# Tr-type G domain-containing protein (CAMPLR22A2D_LOCUS630) in Triticum aestivum

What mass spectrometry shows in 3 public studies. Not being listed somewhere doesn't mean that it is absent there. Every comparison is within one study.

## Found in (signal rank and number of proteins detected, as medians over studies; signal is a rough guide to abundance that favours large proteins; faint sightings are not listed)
- leaf — #320 of 4100 (1 study)
- root — #850 of 6100 (1 study)
- wheat flour — #740 of 1900 (1 study)
- sourdough (microbial community with Triticum aestivum) — #1000 of 2500 (1 study)